== Galactokinase (galK), Escherichia coli [P0A6T3] ==

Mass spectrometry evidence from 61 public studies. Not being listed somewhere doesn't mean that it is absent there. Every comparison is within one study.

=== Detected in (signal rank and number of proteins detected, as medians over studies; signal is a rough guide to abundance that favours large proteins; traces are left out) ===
• cultured cells (Escherichia coli with Eggerthella lenta)  #200 of 1300 (1 study)
• cultured cells (Escherichia coli with Escherichia virus T7)  #650 of 2700 (1 study)
• cultured cells  #590 of 1800 (52 studies, middle half 470 to 770)
• adhered cells  #460 of 1000 (1 study)
• cultured cells (Escherichia coli with Escherichia phage hildybeyeler)  #810 of 2400 (1 study)
• biofilm  #780 of 2100 (2 studies, 740 to 820)

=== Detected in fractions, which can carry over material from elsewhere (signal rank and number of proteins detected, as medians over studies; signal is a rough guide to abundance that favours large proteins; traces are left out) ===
• culture medium (Escherichia phage lambda with Escherichia coli)  #180 of 1500 (1 study)

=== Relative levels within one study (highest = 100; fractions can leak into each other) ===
• fractions of cultured cells: membrane vesicles, gradient fraction 11 100, membrane vesicles, gradient fraction 10 59, membrane vesicles 57, membrane vesicles, gradient fraction 8 50, down to membrane vesicles, gradient fraction 2 22

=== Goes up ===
• Escherichia coli W3110 Δrha cells carrying a rhamnose-inducible expression vector, grown in LB; periplasmic hGH production (DsbA signal peptide) vs empty vector: quantified only in DsbA-hGH (n=3)
• Escherichia coli W3110 Δrha cells carrying a rhamnose-inducible expression vector, grown in LB; periplasmic hGH production (Hbp signal peptide) vs empty vector: quantified only in Hbp-hGH (n=3)
• Escherichia coli W3110 Δrha cells carrying a rhamnose-inducible expression vector, grown in LB; periplasmic hGH production (OmpA signal peptide) vs empty vector: quantified only in OmpA-hGH (n=3)
• Escherichia coli MG1655 cultures grown to mid-log phase; rpoB H526Y mutant vs wild type: 1.8× (n=3)
• Escherichia coli K-12 DH5α cells grown in M9LB medium; early stationary phase vs exponential phase: 1.7× (n=3)
• engineered formatotrophic Escherichia coli K4 strains carrying the mevalonate pathway plasmid; evolved K4Me2 vs K4e parental strain, during mevalonate production: 3× (n=4)

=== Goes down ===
• Escherichia coli K-12 cells growing in LB; 90 min outgrowth vs stationary phase (0 min): 5.5× (n=2)
• Escherichia coli ATCC 25922 grown to early stationary phase in Mueller-Hinton broth; nitroxoline-resistant mutant M10 vs wild type: 2× (n=4)
• Escherichia coli BW25113 cells grown in M9 minimal medium; glucose plus casamino acids vs glucose only, argR deletion: 1.7× (n=3)

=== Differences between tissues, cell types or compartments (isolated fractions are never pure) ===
• Escherichia coli K-12 MG1655 cells grown in LB to early stationary phase; Tris/Triton X-100-soluble fraction vs Tris-soluble fraction: quantified only in Tris-soluble (n=3)